eIF4A, Eukaryotic initiation factor 4A, Drosophila melanogaster

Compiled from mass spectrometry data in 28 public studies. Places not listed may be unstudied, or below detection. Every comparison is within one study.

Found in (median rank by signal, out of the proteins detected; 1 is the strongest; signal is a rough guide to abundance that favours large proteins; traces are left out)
- preblastoderm embryo extract  #22 of 2500 (1 study)
- S2 cells  #24 of 1400 (1 study)
- S2R+ cells  #60 of 4200 (1 study)
- prepupa  #78 of 6900 (1 study)
- testis  #87 of 5700 (1 study)
- S2 cells (Drosophila melanogaster with Cricket paralysis virus)  #38 of 750 (2 studies, 25 to 50)
- larva  #110 of 5100 (2 studies, 25 to 190)
- midgut  #80 of 1400 (3 studies, 41 to 150)
- trachea  #62 of 700 (1 study)
- head  #240 of 4600 (4 studies, 140 to 400)
- embryo  #180 of 1600 (1 study)
- whole body  #300 of 3100 (3 studies, 100 to 340)
- male accessory gland  #220 of 1500 (1 study)
- flight muscle  #300 of 2200 (1 study)
- female reproductive tract  #390 of 1700 (1 study)

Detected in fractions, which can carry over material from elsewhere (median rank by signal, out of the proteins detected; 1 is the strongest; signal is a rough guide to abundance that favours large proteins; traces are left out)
- ovarian somatic cells, chromatin  #8 of 690 (1 study)
- L2-4 cells, cytoplasm  #39 of 3300 (1 study)
- S2 cells, lipid droplets  #56 of 4100 (1 study)
- L2-4 cells, membranes  #97 of 3900 (1 study)
- L2-4 cells, soluble nuclear extract  #100 of 3800 (1 study)
- L2-4 cells, chromatin  #100 of 3400 (1 study)
- brain, mitochondria  #180 of 2000 (1 study)
- embryo, nucleus  #270 of 3600 (1 study)
- L2-4 cells, final pellet  #330 of 3300 (1 study)
- embryo, nuclear matrix  #260 of 1300 (1 study)
- Kc167 cells, nucleus  #600 of 3600 (1 study)

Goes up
- P. entomophila infection (16 h) vs uninfected [dissected guts of adult female Drosophila melanogaster]: 1.5x (n=5)

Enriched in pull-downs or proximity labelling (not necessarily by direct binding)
- Myc::Ecd del34 pull-down vs mock [anti-Myc immunoprecipitates from Drosophila melanogaster S2 cells]: 2.3x (n=4)